**SOX17-reporter-positive versus reporter-negative cells sorted from mouse gastruloids (rows 1–316 of 632)**

Mouse embryonic stem cells carrying fluorescent reporters for Brachyury and SOX17 were aggregated into gastruloids, three-dimensional models of gastrulation-stage embryos, with a pulse of the WNT activator CHIR99021. Gastruloids were dissociated, and cells expressing the SOX17 (RFP) reporter, an endoderm marker, were sorted and compared with cells carrying none of the reporters. This contrasts the endoderm-like population with the remaining mixed cells of the gastruloid.

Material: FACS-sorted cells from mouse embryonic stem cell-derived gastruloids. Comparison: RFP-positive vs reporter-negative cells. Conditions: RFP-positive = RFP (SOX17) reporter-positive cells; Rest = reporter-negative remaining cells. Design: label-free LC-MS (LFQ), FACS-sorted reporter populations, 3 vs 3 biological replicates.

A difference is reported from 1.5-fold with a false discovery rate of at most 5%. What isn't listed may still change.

Of 4292 proteins compared, 435 were higher and 197 lower in “RFP-positive” than in “Rest”.

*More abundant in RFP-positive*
Gene,Factor,Same direction in,q
Krt8,18-fold,3/3,2e-08
Fn1,13-fold,3/3,0.001
Prxl2a,12-fold,3/3,8e-06
Aldh1l1,11-fold,3/3,1e-05
H3-3a/H3-5,11-fold,3/3,1e-05
Emb,10-fold,3/3,2e-09
Gfpt2,8.4-fold,3/3,2e-07
Hsd11b2,7.8-fold,3/3,4e-06
Skt,7.6-fold,3/3,2e-05
Podxl,5.6-fold,3/3,1e-06
Niban2,5.5-fold,3/3,0.0005
Fkbp11,5.2-fold,3/3,3e-05
Nfkb1,4.9-fold,3/3,3e-06
Slc16a1,4.6-fold,3/3,3e-08
Mov10,4.5-fold,3/3,1e-06
Upp1,4.4-fold,3/3,4e-09
Eras,4.3-fold,3/3,1e-06
Agpat3,4.3-fold,3/3,1e-05
Anxa4,4.2-fold,3/3,2e-07
Stk26,4-fold,3/3,3e-05
Cgn,4-fold,3/3,3e-05
Glb1,4-fold,3/3,4e-05
Kif13b,3.9-fold,3/3,0.0001
Jup,3.7-fold,3/3,4e-06
Flnb,3.6-fold,3/3,2e-08
Dsp,3.5-fold,3/3,1e-05
Tln2,3.5-fold,3/3,3e-06
Anxa5,3.4-fold,3/3,1e-06
Man2a1,3.4-fold,3/3,2e-05
Mfge8,3.4-fold,3/3,0.0001
Npc1,3.2-fold,3/3,3e-06
Trim25,3.2-fold,3/3,2e-07
Hdac6,3.2-fold,3/3,3e-07
Slc2a3,3.1-fold,3/3,5e-07
Mtco1,3-fold,3/3,7e-05
Tagln2,3-fold,3/3,4e-08
Stx7,3-fold,3/3,2e-05
Grb7,2.9-fold,3/3,1e-05
Ca2,2.8-fold,3/3,1e-06
Anxa2,2.8-fold,3/3,8e-05
H2aj/Hist1h2ap/Hist1h2ao/…,2.8-fold,3/3,0.008
Peg10,2.7-fold,3/3,7e-05
Jarid2,2.7-fold,3/3,0.008
Pls3,2.7-fold,3/3,4e-07
Hmgn2,2.7-fold,3/3,3e-05
Elmo1,2.7-fold,3/3,4e-06
Acad10,2.7-fold,3/3,0.0005
Uap1l1,2.6-fold,3/3,4e-06
Carmil1,2.6-fold,3/3,6e-05
Cotl1,2.6-fold,3/3,1e-06
Smad1,2.5-fold,3/3,0.003
Myo1b,2.5-fold,3/3,7e-07
Asah1,2.5-fold,3/3,2e-06
Vamp8,2.5-fold,3/3,0.01
Arg1,2.5-fold,3/3,0.002
Pea15,2.4-fold,3/3,0.002
Fut11,2.4-fold,3/3,0.007
Capns1,2.4-fold,3/3,5e-05
Cstb,2.4-fold,3/3,0.0005
Cpox,2.4-fold,3/3,2e-05
Gca,2.3-fold,3/3,8e-05
Tes,2.3-fold,3/3,0.0001
Pdcd4,2.3-fold,3/3,1e-05
Llgl2,2.3-fold,3/3,3e-05
Pofut2,2.3-fold,3/3,4e-05
Acaa1a/Acaa1b,2.3-fold,3/3,1e-06
Actn1,2.3-fold,3/3,2e-05
Engase,2.3-fold,3/3,2e-05
Epb41l3,2.3-fold,3/3,6e-05
Tpp1,2.3-fold,3/3,6e-05
Vwa5a,2.3-fold,3/3,4e-05
Slc12a6/Slc12a5,2.2-fold,3/3,0.0003
Mtarc2,2.2-fold,3/3,5e-05
Vrtn,2.1-fold,3/3,6e-05
Gnpnat1,2.1-fold,3/3,6e-05
Clk3,2.1-fold,3/3,0.0007
Plcb3,2.1-fold,3/3,0.004
Gba1,2.1-fold,3/3,0.002
Peg3,2.1-fold,3/3,0.0003
Aldh2,2.1-fold,3/3,2e-06
Gldc,2.1-fold,3/3,1e-06
Bcas3,2.1-fold,3/3,0.0004
Capg,2.1-fold,3/3,0.0007
Rdh11,2.1-fold,3/3,7e-06
Hexa,2.1-fold,3/3,9e-05
Sec14l2,2.1-fold,2/2,0.0009
Slc12a2,2.1-fold,3/3,0.0002
Ldha,2-fold,3/3,3e-07
Fam3c,2-fold,3/3,0.0003
P4ha1,2-fold,3/3,2e-05
Psap,2-fold,3/3,0.0002
Atp6v0a1,2-fold,3/3,3e-05
Esyt1,2-fold,3/3,0.0004
Tuba1a,2-fold,3/3,0.0003
Rfk,2-fold,3/3,0.003
Sgpl1,2-fold,3/3,9e-06
Mgat1,2-fold,3/3,0.0009
Stk3,2-fold,3/3,0.0004
Cald1,2-fold,3/3,3e-05
Ptgr1,2-fold,3/3,0.0002
Tmem256,2-fold,3/3,0.0006
Sccpdh,2-fold,3/3,3e-05
Scml2,1.9-fold,3/3,0.0003
Nectin2,1.9-fold,3/3,0.0004
Hsd17b7,1.9-fold,3/3,0.003

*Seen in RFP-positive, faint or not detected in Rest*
Gene,Replicates detected
Ca4,3/3
Krt19,3/3
Sox17,3/3
Tanc1,3/3
Trh,3/3
Cdh1,3/3
Cldn6,3/3
Vill,3/3
Esrp1,3/3
Cubn,3/3
Pyst3,3/3
Krt7,3/3
Sorl1,3/3
Cthrc1,3/3
Lgmn,3/3
Kif21a,3/3
Otx2/Otx1,3/3
Impa2,3/3
Gpx2,3/3
Foxa2,3/3
Clic6,3/3
Itpr3,3/3
Gprc5c,3/3
Lhx1/Lhx5,3/3
Prkab1,3/3
Igfbp2,3/3
Ahnak,3/3
Spcs1,3/3
Kit,3/3
Epcam,3/3
Rimoc1,3/3
Col4a1,3/3
Cd9,3/3
Pla2g15,3/3
Ptprk,3/3
Ctsc,3/3
Capn1,3/3
Hikeshi,3/3
Akr1c13,3/3
Rigi,3/3
Rbm47,3/3
Comt,3/3
Arfgap3,3/3
Swi5,3/3
Atp8a1,3/3
Mnd1,3/3
Myl3,3/3
Lxn,3/3
Fmnl2/Fmnl3,3/3
Lcp1,3/3
Aurka,3/3
Dab2,3/3
Fzd7,3/3
Slc39a4,3/3
Pigu,3/3
N4bp2,3/3
Rab38,3/3
Eri3,3/3
Serinc1,3/3
Naga,3/3
Me1,3/3
Eogt,3/3
Commd7,3/3
Pan2,3/3
Casp8,3/3
Gsn,3/3
Itga5,3/3
Txnip,3/3
Gxylt1,3/3
Pls1,3/3
Cdyl,3/3
Ascc2,3/3
Map7,3/3
Plpp3,3/3
Trappc11,3/3
Mgat2,3/3
Stard10,3/3
As3mt,3/3
Afap1,3/3
Ndrg1,3/3
Fam210a,3/3
Mycbp2,3/3
Wnk3,3/3
Ndufaf7,3/3
Pi4k2a,3/3
Agpat1,3/3
Dmd,3/3
Cyhr1,3/3
Selenoi,3/3
Prkd1,3/3
Hmbox1,3/3
Aldh1b1,3/3
Atp6v0a2,3/3
Lyrm4,3/3
Bpgm,3/3
Tubb4a,3/3
Ppp1r13l,3/3
Mfsd1,3/3
Nars2,3/3
Dapk2,3/3
Tcf7l2,3/3
Adss1,3/3
Lpar1,3/3
Gnai1,3/3
rp9,3/3
Tgm2,3/3

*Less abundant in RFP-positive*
Gene,Factor,Same direction in,q
Crabp1,33-fold,3/3,2e-08
Crabp2,27-fold,3/3,3e-08
Ncam1,17-fold,3/3,9e-05
Cdx2,9.3-fold,2/2,2e-06
Dbp,4.4-fold,3/3,0.0002
Ephx2,4-fold,3/3,3e-05
Jpt2,3-fold,3/3,2e-05
Bcat1,2.9-fold,3/3,1e-06
Hmgn5,2.9-fold,3/3,2e-06
Rps28,2.8-fold,3/3,0.0001
Ca3,2.8-fold,3/3,4e-05
Grsf1,2.8-fold,3/3,8e-06
Lhpp,2.8-fold,3/3,2e-05
Rbm12b2/Rbm12b1,2.7-fold,3/3,0.0001
Mthfd2,2.7-fold,3/3,0.0001
Map1b,2.7-fold,3/3,1e-07
Sh3bgrl,2.6-fold,3/3,3e-05
Suv39h1,2.5-fold,3/3,0.0005
Crmp1,2.5-fold,3/3,1e-05
Fhl3,2.4-fold,3/3,4e-05
Fabp5,2.4-fold,3/3,7e-05
Nr6a1,2.3-fold,3/3,0.0001
Gja1,2.3-fold,3/3,3e-05
Cdk6,2.3-fold,3/3,0.0005
Tma16,2.3-fold,3/3,0.0002
Pak1,2.3-fold,3/3,4e-06
Rbm38/Rbm24,2.3-fold,3/3,6e-05
Cyria,2.2-fold,2/2,0.0005
Chd3,2.2-fold,3/3,0.0007
Ubr7,2.2-fold,3/3,1e-05
Wdr76,2.2-fold,3/3,0.0003
Pou5f1,2.2-fold,2/2,0.006
Akap12,2.2-fold,3/3,2e-05
Prkar2a,2.1-fold,3/3,1e-05
Hspe1,2.1-fold,3/3,0.0005
Ckap2,2-fold,3/3,9e-05
Utf1,2-fold,2/2,0.003
Zyx,2-fold,3/3,2e-05
Cenpu,2-fold,3/3,0.0008
Erlin1,2-fold,2/2,0.005
Tipin,2-fold,3/3,0.001
Mettl14,2-fold,2/2,0.001
Zfp41,2-fold,3/3,0.0006
Mapre2,2-fold,3/3,0.002
Tbca,2-fold,3/3,0.0002
Nhp2,1.9-fold,3/3,2e-05
Nsd2,1.9-fold,3/3,0.0004
Bag3,1.9-fold,2/2,0.04
Znf219,1.9-fold,3/3,0.0003
Qser1,1.9-fold,3/3,0.0005
Setx,1.9-fold,3/3,0.005
Dst,1.9-fold,3/3,0.0002
Rps21,1.9-fold,3/3,0.0002
Znf22,1.9-fold,3/3,0.003
Ube2g1,1.9-fold,3/3,0.0009
Cnbp,1.9-fold,3/3,7e-05
Rassf2,1.9-fold,3/3,0.001
Rexo2,1.9-fold,3/3,0.0003
Nasp,1.9-fold,3/3,2e-06
Mrpl12,1.9-fold,3/3,2e-05
Dpysl4,1.8-fold,3/3,8e-05
Hip1,1.8-fold,3/3,2e-05
Polr2j,1.8-fold,2/2,0.001
Scrn1,1.8-fold,3/3,0.01
Eml1,1.8-fold,3/3,0.0002
Lin28b,1.8-fold,3/3,0.0006
Cyb5b,1.8-fold,3/3,0.0005
Eno3,1.8-fold,3/3,0.002
Ltv1,1.8-fold,3/3,0.0006
Fubp1,1.8-fold,3/3,2e-05
Rad23b,1.8-fold,3/3,1e-05
Itga6,1.8-fold,3/3,0.0003
Slc1a4,1.8-fold,3/3,0.001
Hnrnpdl,1.8-fold,3/3,0.0003
Vezf1,1.8-fold,3/3,0.005
Pclaf,1.8-fold,3/3,0.002
Scrn2,1.8-fold,3/3,0.02
Slc7a5,1.8-fold,3/3,0.0002
Timm8a1,1.8-fold,2/2,0.02
Ccdc88a,1.8-fold,3/3,0.005
Fundc2,1.8-fold,3/3,0.001
Ptk7,1.7-fold,3/3,2e-05
Macf1,1.7-fold,3/3,7e-05
Dync1li2,1.7-fold,3/3,0.0002
Mdc1,1.7-fold,3/3,9e-05
Acot7,1.7-fold,3/3,0.0005
Kpna2,1.7-fold,3/3,4e-06
Fam76b,1.7-fold,3/3,0.005
Anxa11,1.7-fold,3/3,0.0002
Dbi,1.7-fold,3/3,0.003
Cep55,1.7-fold,3/3,0.001
Uchl1,1.7-fold,3/3,6e-05
Ctbp2,1.7-fold,3/3,0.0002
Znf532,1.7-fold,2/2,0.003
Tfap4,1.7-fold,2/2,0.006
Ncor1,1.7-fold,3/3,0.001
Pdcd5,1.7-fold,3/3,0.0003
Dut,1.7-fold,3/3,0.001
Txlng,1.7-fold,3/3,0.001
Dna2,1.7-fold,3/3,0.0009
Nova2/Nova1,1.7-fold,3/3,0.003
Polr2d,1.7-fold,3/3,0.003
Psat1,1.7-fold,3/3,7e-06
Ylpm1,1.7-fold,3/3,0.0001
Cdca7,1.7-fold,3/3,0.002

SOX17 itself, E-cadherin, claudin-6, keratins 7, 8 and 19 and junctional proteins such as desmoplakin and plakoglobin are higher in the sorted cells, fitting an epithelial, endoderm-like identity. The reporter-negative cells are richer in CDX2, NCAM1 and the retinoic acid-binding proteins CRABP1 and CRABP2, which mark posterior mesoderm and neural-like cells of the gastruloid.